# XP_003358947.2 (T-complex protein 1 subunit theta) in Sus scrofa

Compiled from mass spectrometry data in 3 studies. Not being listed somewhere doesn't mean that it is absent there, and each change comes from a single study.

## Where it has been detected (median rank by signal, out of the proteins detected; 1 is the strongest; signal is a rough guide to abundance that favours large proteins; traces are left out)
- muscle satellite cells | no. 250 of 2700 (1 study)
- skeletal muscle (upper arm) | no. 340 of 1600 (1 study)
- skeletal muscle (thigh) | no. 370 of 1700 (1 study)
- heart | no. 370 of 1300 (2 studies, 250 to 490)
- skeletal muscle | no. 460 of 1800 (2 studies, 340 to 570)
- triceps brachii muscle | no. 510 of 950 (1 study)
- biceps femoris muscle | no. 510 of 910 (1 study)